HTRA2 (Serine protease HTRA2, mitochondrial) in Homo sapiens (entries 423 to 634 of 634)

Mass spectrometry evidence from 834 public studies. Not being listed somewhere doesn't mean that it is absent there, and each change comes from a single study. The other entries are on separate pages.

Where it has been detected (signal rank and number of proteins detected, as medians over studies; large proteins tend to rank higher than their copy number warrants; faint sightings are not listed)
• iPSC-derived myoblasts; no. 3500 of 5700 (1 study)
• induced pluripotent stem cells; no. 4100 of 7800 (9 studies, middle half 3500 to 4700)
• U937 cells; no. 3800 of 6800 (2 studies, 3400 to 4300)
• ARPE-19 cells; no. 3800 of 6600 (2 studies, 3000 to 4500)
• LS180 cells; no. 4800 of 11000 (1 study)
• NALM-6 cells; no. 4200 of 8100 (1 study)
• MelJuSo cells; no. 3800 of 6700 (1 study)
• HAP1 cells; no. 4000 of 7100 (8 studies, middle half 3300 to 4400)
• WM239A cells; no. 4000 of 7200 (1 study)
• PLB-985 cells; no. 3600 of 5900 (1 study)
• A549 cells (Homo sapiens with Influenza B virus); no. 3400 of 5300 (1 study)
• KM12 cells; no. 3900 of 6700 (1 study)
• SW620 cells; no. 3900 of 6800 (3 studies, 3600 to 4700)
• A549-ACE2 cells; no. 3700 of 6000 (2 studies, 3600 to 3700)
• DAOY cells; no. 3700 of 5900 (2 studies, 2600 to 4700)
• SK-MEL-28 cells; no. 4000 of 7000 (2 studies, 1800 to 6200)
• PL-21 cells; no. 3600 of 5700 (1 study)
• LM2 cells; no. 4100 of 7400 (1 study)
• SD-1 cells; no. 3600 of 5700 (1 study)
• osteosarcoma cells; no. 4000 of 7100 (1 study)
• MDA-MB-468 cells; no. 3900 of 6700 (3 studies, 2100 to 4500)
• neurons; no. 3600 of 5800 (1 study)
• GP2d cells; no. 3800 of 6200 (1 study)
• tumor; no. 3800 of 6200 (1 study)
• HL-60 cells; no. 3700 of 5800 (2 studies, 3500 to 3800)
• pancreatic tumor; no. 4400 of 8200 (2 studies, 4000 to 4800)
• EOL-1 cells; no. 3700 of 5900 (1 study)
• astrocytes (Homo sapiens with Severe acute respiratory syndrome coronavirus 2); no. 3600 of 5600 (1 study)
• U1 cells (Homo sapiens with Human immunodeficiency virus 1); no. 3900 of 6400 (1 study)
• lymphoma cell lines; no. 4600 of 9100 (1 study)
• OV81.2 cells; no. 4100 of 7200 (1 study)
• OCI-AML2 cells; no. 3800 of 6100 (1 study)
• Capan-2 cells; no. 3400 of 4900 (1 study)
• Huh7 cells (Homo sapiens with SARS coronavirus); no. 3900 of 6500 (1 study)
• memory T cells; no. 3700 of 5500 (1 study)
• synovial membrane; no. 4200 of 7000 (1 study)
• induced neurons; no. 4400 of 7600 (3 studies, 3200 to 4400)
• tumor pericytes; no. 3700 of 5600 (1 study)
• Jurkat cells; no. 4300 of 7500 (7 studies, 2800 to 4900)
• OECM-1 cells; no. 4200 of 6700 (1 study)
• NCI-H1975 cells; no. 4600 of 7900 (1 study)
• luminal progenitor cells; no. 4000 of 5800 (1 study)
• testis; no. 3900 of 5700 (1 study)
• 1BR3-hTERT cells; no. 4500 of 7400 (1 study)
• valve interstitial cells; no. 4500 of 7600 (1 study)
• double-positive cells; no. 4000 of 5800 (1 study)
• T-ALL cells; no. 4500 of 7500 (1 study)
• BT-20 cells; no. 4700 of 8100 (1 study)
• telencephalic organoids; no. 4000 of 5900 (1 study)
• iPSC-derived astrocytes (Homo sapiens with JC polyomavirus); no. 4600 of 7600 (1 study)
• A-498 cells; no. 4600 of 7400 (1 study)
• GSC456 glioblastoma stem cells; no. 4400 of 7000 (1 study)
• cervical squamous cell carcinoma cells; no. 4200 of 6300 (1 study)
• kidney tubular epithelial cells; no. 5100 of 9200 (1 study)
• SKOV3-IP1 cells; no. 4300 of 6300 (1 study)
• iPSC-derived neural cells; no. 4900 of 8300 (1 study)
• midbrain organoids; no. 4400 of 6300 (1 study)
• LS1034 cells; no. 4900 of 7900 (1 study)
• hESC-derived organoids; no. 4700 of 7200 (1 study)
• NCI-H1568 cells; no. 4700 of 7200 (1 study)
• SK-MEL-147 cells; no. 5000 of 8000 (1 study)
• OCI-Ly1 cells; no. 5100 of 7900 (1 study)
• giant cell tumor of bone cells; no. 4800 of 7000 (1 study)
• VCaP cells; no. 4800 of 7100 (1 study)
• PANC-1 cells; no. 5300 of 8200 (2 studies, 4600 to 6000)
• BLM cells; no. 5200 of 7700 (1 study)
• foreskin fibroblasts; no. 5800 of 9000 (1 study)
• head and neck squamous cell carcinoma tumor; no. 5900 of 9200 (1 study)
• embryoid bodies; no. 5900 of 9000 (1 study)
• embryonic stem cells; no. 5900 of 9000 (3 studies, 4200 to 6600)

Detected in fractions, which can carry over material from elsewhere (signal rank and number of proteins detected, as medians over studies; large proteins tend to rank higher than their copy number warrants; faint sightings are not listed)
• liver, mitochondria; no. 13 of 480 (1 study)
• A549 cells, early endosomes (Homo sapiens with Influenza A virus); no. 490 of 7400 (1 study)
• K562 cells, mitochondria; no. 380 of 3100 (1 study)
• U2OS cells, mitochondrial membranes; no. 480 of 3600 (1 study)
• SH-SY5Y cells, mitochondria; no. 470 of 3000 (1 study)
• A549 cells, late endosomes (Homo sapiens with Influenza A virus); no. 890 of 7200 (1 study)
• HepG2 cells, mitochondria; no. 480 of 1700 (1 study)
• HEK293 cells, mitochondria; no. 620 of 2700 (5 studies, 180 to 1400)
• U2OS cells, mitochondria; no. 560 of 2100 (1 study)
• HEK293T cells, mitochondria; no. 650 of 2800 (2 studies, 580 to 720)
• N/TERT keratinocytes, cell surface; no. 660 of 2800 (1 study)
• MDA-MB-231 cells, membranes; no. 850 of 4300 (1 study)
• fibroblasts, mitochondria; no. 700 of 2300 (1 study)
• angular gyrus, sarkosyl-insoluble fraction; no. 1400 of 7500 (1 study)
• HCT116 cells, nucleus; no. 1200 of 4700 (1 study)
• angular gyrus, Sarkosyl-soluble fraction; no. 1200 of 4000 (1 study)
• engineered vascular tissue, soluble extract; no. 2400 of 8100 (1 study)

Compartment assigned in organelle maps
• mitochondrion; U2OS cells, Flp-In 293 cells, MRC-5 cells, fibroblasts, liver, HEK293 cells, SGBS adipocytes, THP-1 cells, A549 cells

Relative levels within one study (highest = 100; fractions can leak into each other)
• HEL92.1.7 cells 100, UT-7 cells 61, ME-1 cells 50, SET-2 cells 47, down to ML-2 cells 12
• G-361 cells 100, A375 cells 52, RPMI-7951 cells 49, SK-MEL-3 cells 43, down to SK-MEL-1 cells 30
• COG-LL-356h cells 100, Kasumi-10 cells 88, CCRF-SB cells 88, MHH-CALL-4 cells 77, down to MOLT-13 cells 43
• HUVEC 100, iPSC-derived endothelial cells 67, induced pluripotent stem cells 21
• SK-N-AS cells 100, HEK293T cells 60, CAL-33 cells 48, Jurkat cells 38
• HepG2 cells 100, SNU-182 cells 77, HuH-6 cells 70, PLC/PRF/5 cells 66, down to Huh7 cells 17
• K562 cells 100, SK-MEL-2 cells 70, LPS141 cells 67, MCF7 cells 55, down to BLM cells 24
• MIA PaCa-2 cells 100, HPAC cells 10, AsPC-1 cells 9, Panc 10.05 cells 5, down to SW1990 cells 4
• HepG2 cells 100, SNU-182 cells 77, Huh-6 cells 70, PLC/PRF/5 cells 66, down to Huh7 cells 17
• NCI-H1437 cells culture medium 100, NCI-H23 cells culture medium 59, NCI-H1975 cells culture medium 37
• K562 cells 100, MOLM-16 cells 82, NOMO-1 cells 38
• fractions of MDA-MB-231 cells: motile vesicles 100, blebbisomes 55, large extracellular vesicles 37, small extracellular vesicles 3

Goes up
• long-term zinc treatment vs untreated [human 22Rv1 prostate cancer cells]: 1.6-fold (n=3)
• PeS-9 (4 µM, 4 h) vs DMSO vehicle [human 22Rv1 prostate cancer cells]: 1.5-fold (n=3)
• 22Rv1 prostate cancer cells vs benign RWPE-1 cells, both in MEM [human 22Rv1 prostate cancer cells vs human RWPE-1 benign prostate epithelial cells]: 1.7-fold (n=3)
• RTCB knockout vs non-targeting control, both pre-treated with interferon alpha [human A549 lung adenocarcinoma cells pre-treated with interferon alpha]: quantified only in RTCB KO (n=4)
• cortical organoids (IDMA medium) vs undifferentiated iPSCs [10-week cortical organoids differentiated from human induced pluripotent stem cells vs human induced pluripotent stem cells (UCLiOO017-A-1 line)]: 1.9-fold (n=3)
• cortical organoids (BrainPhys medium) vs undifferentiated iPSCs [10-week cortical organoids differentiated from human induced pluripotent stem cells vs human induced pluripotent stem cells (UCLiOO017-A-1 line)]: 2.9-fold (n=3)
• covalent PIN1 inhibitor CL71 vs DMSO [cultured human cells]: 1.4-fold (n=2)
• 30 days of differentiation vs undifferentiated stem cells [human neocortex-derived neuroepithelial stem cell cultures]: 2-fold (n=3)
• 60 days of differentiation vs undifferentiated stem cells [human neocortex-derived neuroepithelial stem cell cultures]: 2.3-fold (n=3)
• 90 days of differentiation vs undifferentiated stem cells [human neocortex-derived neuroepithelial stem cell cultures]: 2.3-fold (n=3)
• 120 days of differentiation vs undifferentiated stem cells [human neocortex-derived neuroepithelial stem cell cultures]: 2.4-fold (n=2)
• rosiglitazone vs solvent control [adipocytes differentiated in culture from stromal vascular fraction cells of human subcutaneous adipose tissue]: 3-fold (n=7)
• embryoid bodies vs iPSCs [embryoid bodies differentiated from human hi12 iPSCs vs human hi12 induced pluripotent stem cells]: 1.9-fold (n=3)
• 5 µM FRB44 vs untreated [patient-derived GNS166 glioma stem cells cultured as adherent neural stem cell cultures]: 1.5-fold (n=4)
• 5 µM FRB56 vs untreated [patient-derived GNS166 glioma stem cells cultured as adherent neural stem cell cultures]: 1.7-fold (n=4)
• PFN1 overexpression vs empty vector [human NCI-H1299 lung adenocarcinoma cells]: 4-fold (n=3)
• MRPS27 knockout vs wild type [human HEK293 cells]: 1.7-fold (n=4)
• MRPS31 knockout vs wild type [human HEK293 cells]: 2.2-fold (n=4)
• hypoxia (1% O2, 1 week) vs normoxia (21% O2) [human HEK293 wild-type cells]: 2-fold (n=3)
• DMAC1 knockout vs wild type [human HEK293T cells]: 1.6-fold (n=3)
• HCMV infection (48 h) vs mock, in wild-type cells [human HFF-1 foreskin fibroblasts]: 1.6-fold (n=4)
• HCMV infection (72 h) vs mock, in wild-type cells [human HFF-1 foreskin fibroblasts]: 2.3-fold (n=4)
• HCMV infection (72 h) vs mock, in ZAP knockout cells [human HFF-1 foreskin fibroblasts]: 2.3-fold (n=4)
• PHD2 and GSTP1 double knockout vs control [human HT29 colorectal cancer cells]: 1.7-fold (n=3)
• induced hepatocytes vs iPSCs, both control [induced hepatocytes differentiated from human iPSCs in culture vs human induced pluripotent stem cells]: 4.2-fold (n=5)
• Ngn2-induced neurons (18 days) vs hiPSCs [human hiPSC-derived Ngn2-induced neurons vs human hiPSCs]: 6.8-fold (n=2)
• differentiation time point 10 vs time point 1 [human iPSC-derived NGN2-induced glutamatergic neurons]: 6-fold (n=2)
• day 2 vs day 0 of neuronal differentiation [H9 human embryonic stem cells differentiating into induced neurons by NGN2 induction]: 1.7-fold (n=2)
• day 4 vs day 0 of neuronal differentiation [H9 human embryonic stem cells differentiating into induced neurons by NGN2 induction]: 2.3-fold (n=2)
• day 6 vs day 0 of neuronal differentiation [H9 human embryonic stem cells differentiating into induced neurons by NGN2 induction]: 2.3-fold (n=2)
• day 8 vs day 0 of neuronal differentiation [H9 human embryonic stem cells differentiating into induced neurons by NGN2 induction]: 2.6-fold (n=2); this study has 2 more such comparisons
• 9 days of differentiation vs undifferentiated iPSCs [human iPSC-derived NGN2-induced glial-free excitatory neurons (igNeurons) differentiated from iPSCs]: 6.6-fold (n=3)
• day 15 vs day 9 of differentiation [human iPSC-derived NGN2-induced glial-free excitatory neurons (igNeurons) differentiated from iPSCs]: 1.6-fold (n=3)
• day 40 neurons vs undifferentiated iPSCs [human iPSC-derived NGN2-induced glial-free excitatory neurons (igNeurons) differentiated from iPSCs]: 14-fold (n=3)
• day 7 of neuronal induction vs undifferentiated iPSCs [human iPSC-derived cells carrying doxycycline-inducible NGN2, cultured feeder-free]: 1.6-fold (n=3)
• day 60 vs day 5 of maturation, wild type [human iPSC-derived cardiomyocytes]: 2.7-fold (n=3)
• day 60 vs day 5 of maturation, cTnC D65A mutant [human iPSC-derived cardiomyocytes]: 8.9-fold (n=3)
• iPSC-derived endothelial cells (day 21) vs undifferentiated iPSCs [human iPSC-derived endothelial cells vs human induced pluripotent stem cells]: 3.3-fold (n=3)
• day 17 of differentiation vs day 0 [human induced pluripotent stem cells differentiated into keratinocytes in culture]: 3.1-fold (n=5)
• day 3 of neuronal differentiation vs undifferentiated iPSCs [human KOLF2.1J iPSCs differentiated into neurons in culture]: 1.5-fold (n=5)
• day 7 of neuronal differentiation vs undifferentiated iPSCs [human KOLF2.1J iPSCs differentiated into neurons in culture]: 1.7-fold (n=5)
• day 10 of neuronal differentiation vs undifferentiated iPSCs [human KOLF2.1J iPSCs differentiated into neurons in culture]: 2-fold (n=5)
• day 14 of neuronal differentiation vs undifferentiated iPSCs [human KOLF2.1J iPSCs differentiated into neurons in culture]: 2.6-fold (n=5); this study has 2 more such comparisons
• day 5 vs day 0 of doxycycline-induced NGN3 differentiation [human NGN3-inducible iPSC-derived neurons (NGN3m line) differentiated in culture]: quantified only in Day 5 (n=3)
• day 7 of differentiation vs day 0 iPSCs [human Ff-I01 iPSCs differentiated into hepatocyte-like cells in 2D culture]: 2.1-fold (n=3)
• day 9 of differentiation vs day 0 iPSCs [human Ff-I01 iPSCs differentiated into hepatocyte-like cells in 2D culture]: 2-fold (n=3)
• day 11 of differentiation vs day 0 iPSCs [human Ff-I01 iPSCs differentiated into hepatocyte-like cells in 2D culture]: 2.5-fold (n=3)
• day 13 of differentiation vs day 0 iPSCs [human Ff-I01 iPSCs differentiated into hepatocyte-like cells in 2D culture]: 3.1-fold (n=3); this study has 2 more such comparisons
• PMA vs untreated, in SNORD127-inactivated cells [human K562 cells with SNORD127 gene inactivated]: 1.6-fold (n=3)
• hypoxia (1% O2, 48 h) then 5-day normoxic recovery vs normoxia at day 25 [iPSC-derived kidney organoids at day 25 of differentiation]: 1.5-fold (n=4)
• differentiation day 3 (72 h) vs proliferating myoblasts (day -1) [immortalized human KM155C25 skeletal muscle satellite cells]: 1.4-fold (n=3)
• differentiation day 4 (96 h) vs proliferating myoblasts (day -1) [immortalized human KM155C25 skeletal muscle satellite cells]: 1.4-fold (n=3)
• radioresistant vs parental (radiosensitive) [human MDA-MB-231 triple-negative breast cancer cells]: 1.6-fold (n=3)
• formalin-fixed paraffin-embedded vs fresh frozen preservation [WHO grade I meningioma tumour tissue from patients]: 2.8-fold (n=8)
• doxycycline-induced EWSR1-FLI1 knockdown vs untreated [human MHH-ES-1 Ewing sarcoma cells with doxycycline-inducible EWSR1-FLI1 shRNA]: 2.1-fold (n=3)
• E14 (1 µM, 18 h) vs DMSO [human MM.1S multiple myeloma cells]: 1.6-fold (n=4)
• Zika virus Pf13 (48 h) vs mock-infected [human primary myoblasts from quadriceps muscle]: quantified only in Pf13 48 h (n=3)
• 500 nM brequinar (7 days) vs DMSO [human PaTu-8902 pancreatic cancer cells]: 1.4-fold (n=3)
• 5 uM brequinar (7 days) vs DMSO [human PaTu-8902 pancreatic cancer cells]: 1.4-fold (n=3)
• day 18 vs day 0 of neuronal induction, 2D culture [human ReNcell neural stem cells differentiated into neurons]: 1.5-fold (n=2)
• rosiglitazone vs DMSO (8 days) [in vitro differentiated human SGBS adipocytes]: 1.7-fold (n=3)
• 10 µM TBBPS vs DMSO (8 days) [in vitro differentiated human SGBS adipocytes]: 1.6-fold (n=4)
• retinoic acid (7 days) vs vehicle [human SH-SY5Y neuroblastoma cells]: 1.6-fold (n=3)
• differentiated vs undifferentiated, wild type [human SH-SY5Y neuroblastoma cells]: 1.9-fold (n=3)
• retinoic acid in 10% FBS for 6 days vs undifferentiated [human SH-SY5Y neuroblastoma cells]: 1.9-fold (n=3)
• retinoic acid then retinoic acid plus TPA in 10% FBS for 6 days vs undifferentiated [human SH-SY5Y neuroblastoma cells]: 2.2-fold (n=3)
• retinoic acid in 3% FBS for 6 days vs undifferentiated [human SH-SY5Y neuroblastoma cells]: 1.6-fold (n=3)
• retinoic acid then retinoic acid plus TPA in 3% FBS for 6 days vs undifferentiated [human SH-SY5Y neuroblastoma cells]: 1.7-fold (n=3)
• differentiation for 10 days vs undifferentiated, wild type [human SH-SY5Y neuroblastoma cells]: 2.2-fold (n=3)
• 8 days vs 0 min of differentiation [human pluripotent stem cells differentiating into cerebral organoids]: 1.5-fold (n=4)
• MZ1-resistant vs parental [human SUM159 breast cancer cells]: 1.6-fold (n=4)
• oxaliplatin vs untreated, both with OGT knockdown [human SW620 colorectal cancer cells]: 9-fold (n=3)
• TBXT-inhibiting DARPin D4 vs control DARPin E3_5, both with non-targeting sgRNA [human UM-Chor1 chordoma cells expressing Cas9]: 1.6-fold (n=3)
• TA shRNA knockdown vs no knockdown, both with doxycycline for 9 days [human WaGa Merkel cell carcinoma cells]: 2-fold (n=3)

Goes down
• influenza A virus infection (18 h) vs mock [human A549 cells]: 1.5-fold (n=3)
• 3D culture vs 2D culture [human C3A hepatocellular carcinoma cells]: 1.7-fold (n=3)
• colorectal cancer vs adenoma [colorectal carcinoma tissue vs colorectal adenoma tissue]: 1.5-fold (n=30)
• toxic epidermal necrolysis vs healthy skin [pan-cytokeratin-positive keratinocytes laser-microdissected from FFPE skin biopsies of people]: 1.5-fold (n=5)
• MERS-CoV infection (24 h) vs mock [human Huh7 hepatoma cells]: 1.3-fold (n=3)
• chronic BRAF-inhibitor resistant vs parental, both DMSO-treated [human K029A melanoma cells]: 1.8-fold (n=3)
• long-term estrogen-deprived (LTED) vs parental, both serum-starved and unstimulated [human MCF7 breast cancer cells]: 2.1-fold (n=3)
• long-term estrogen-deprived (LTED) cells in their own estrogen-free medium vs parental cells in normal medium [human MCF7 breast cancer cells]: 1.8-fold (n=3)
• long-term estrogen deprivation vs parental regular medium [human MCF7 breast cancer cells]: 1.9-fold (n=3)
• TR-57 (150 nM, 48 h) vs DMSO vehicle [human MDA-MB-231 triple-negative breast cancer cells]: 1.5-fold (n=11)
• ONECUT2 induction with doxycycline vs uninduced [human NCI-H510 small cell lung cancer cells with doxycycline-inducible ONECUT2]: 1.7-fold (n=4)
• 48 h after enzymatic dissociation vs undissociated monolayer [human induced pluripotent stem cell-derived retinal pigment epithelium monolayers]: 1.4-fold (n=3)
• palbociclib alone (enlarged) vs palbociclib plus Torin1 for 6 days [human RPE1 cells arrested in G1 with palbociclib]: 1.4-fold (n=3)

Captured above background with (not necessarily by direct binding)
• FLAG-AK2 pull-down vs empty vector pull-down, both SDA crosslinked in cells [anti-FLAG pull-downs from human 293 cells transfected with FLAG-AK2 vs anti-FLAG pull-downs from human 293 cells transfected with empty vector]: 86-fold (n=3)
• GST-Spike tail (1237-1273) pull-down vs GST alone [glutathione-Sepharose pull-downs from human 293T cell lysate]: quantified only in Full tail (n=3)
• 3xFLAG-UBE2H WT pull-down vs mock [anti-FLAG pull-downs from human HEK293 cells]: quantified only in UBE2H WT (n=3)
• APEX2-ULK1 vs APEX2 alone, both with FIP200 siRNA [APEX2 proximity-labelling streptavidin pull-downs from human HEK293 Flp-In T-REx cells]: 2.6-fold (n=3)
• anti-SSBP1 antibody vs control IgG [antibody-guided proximity-labeling pull-downs from human HEK293T cells]: 14-fold (n=3)
• ubiquitin pull-down vs empty beads [Strep-Tactin pull-downs from human HEK293T cell lysate]: 37-fold (n=3)
• Strep-tagged ubiquitin pull-down vs empty beads [Strep-Tactin pull-downs from human HEK293T whole cell extract]: quantified only in Ub wild type (n=3)
• LCA5 pull-down vs RAF1 control pull-down, in Cas9 control cells [Strep/FLAG-tag pull-downs from human HEK293T cells]: 3.9-fold (n=4)
• LCA5 pull-down vs RAF1 control pull-down, in TTC30B knockout cells [Strep/FLAG-tag pull-downs from human HEK293T cells]: 5.9-fold (n=4)
• LCA5 pull-down vs RAF1 control pull-down, in TTC30A/B double knockout cells [Strep/FLAG-tag pull-downs from human HEK293T cells]: 4.6-fold (n=4)
• AFG3L2-His pull-down vs cells without His-tagged bait [anti-His pull-downs from human HEK293T Flp-In T-REx cells after DSP cross-linking and digitonin lysis]: 10-fold (n=4)
• AFG3L2 E408Q-His pull-down vs cells without His-tagged bait [anti-His pull-downs from human HEK293T Flp-In T-REx cells after DSP cross-linking and digitonin lysis]: 9.8-fold (n=4)
• HBc-HA pull-down vs empty vector control pull-down [anti-HA pull-downs from human HepG2-NTCP cells transfected with empty vector or HA-tagged hepatitis B virus core protein]: quantified only in HBc-HA (n=3)
• biotinylated TNF pulldown vs unlabeled TNF control [TNF receptor complexes pulled down with TNF from human melanoma cells]: 7.8-fold (n=3)

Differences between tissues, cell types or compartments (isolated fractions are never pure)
• late vs early endosomes, infected without amphotericin B [Homo sapiens A549 cells]: 1.8-fold lower (n=3)
• density fraction 7 (mitochondria-enriched EVs) vs fraction 4 (endo-lysosomal-enriched EVs) [extracellular vesicles isolated by density gradient from postmortem brain tissue of individuals with Alzheimer's disease]: 1.8-fold higher (n=8)
• density fraction 8 vs fraction 1 [extracellular vesicles isolated by density gradient from postmortem brain tissue of individuals with Alzheimer's disease]: 4-fold higher (n=5)
• membrane/organelle fraction vs cytosol, resting cells [Homo sapiens CD4+ T cells]: 4.8-fold higher (n=3)
• nuclear fraction vs cytoplasmic fraction [Homo sapiens HEK293F cells]: 1.5-fold lower (n=4)
• HepG2 cells vs PH5CH hepatocytes [Homo sapiens]: 3.5-fold higher (n=3)
• HLE cells vs PH5CH hepatocytes [Homo sapiens]: 1.9-fold higher (n=3)
• HUVECs vs iPSCs [Homo sapiens]: 4.7-fold higher (n=3)
• hiPS cells vs HEK293 cells, both carrying inducible KRAB-dCas9 [Homo sapiens]: 3.3-fold lower (n=3)
• MoVes vs small EVs [extracellular vesicles from human MDA-MB-231 breast cancer cells]: 35-fold higher (n=3)
• islets vs exocrine tissue, non-pregnant [Homo sapiens]: 1.6-fold higher (n=6)